PC 33:5

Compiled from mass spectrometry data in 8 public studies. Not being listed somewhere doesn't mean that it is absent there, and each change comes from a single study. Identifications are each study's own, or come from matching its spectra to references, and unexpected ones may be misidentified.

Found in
- skeletal muscle (Danio rerio): 1 study
- blood plasma (Homo sapiens): 1 study
- blood (Homo sapiens): 1 study
- RCC4 cells (Homo sapiens): 1 study
- kidney (Mus musculus): 1 study
- adipose tissue (Mus musculus): 1 study
- mPDAC1 cells (Mus musculus): 1 study
- pancreatic cancer cells (Mus musculus): 1 study
- blood plasma (Rattus norvegicus): 1 study

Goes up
- alpha-eleostearic acid (50 uM, 24 h) vs vehicle, in RPMI, in mouse pancreatic ductal adenocarcinoma mPDAC1 cells cultured in RPMI: 9.2× (n=3)
- alpha-eleostearic acid (50 uM, 24 h) vs vehicle, in TIFM, in mouse pancreatic ductal adenocarcinoma mPDAC1 cells cultured in tumor interstitial fluid medium (TIFM): 1900× (n=3)
- alpha-eleostearic acid (50 uM, 24 h) vs vehicle, in TIFM plus arginine, in mouse pancreatic ductal adenocarcinoma mPDAC1 cells cultured in TIFM supplemented with arginine (1.149 mM): 160× (n=3)
- tung oil-BSA vs fatty acid-free BSA, cells in RPMI, in mouse mPDAC1 pancreatic cancer cells cultured in RPMI: 7.5× (n=3)
- tung oil-BSA vs fatty acid-free BSA, cells in TIFM, in mouse mPDAC1 pancreatic cancer cells cultured in TIFM (tumor interstitial fluid medium): 840× (n=3)
- lipid-depleted vs lipid-replete serum, in TIFM + arginine, in KrasG12D; Trp53-null mouse pancreatic ductal adenocarcinoma cells (mPDAC1) cultured in TIFM supplemented with 1.149 mM arginine: 10× (n=3)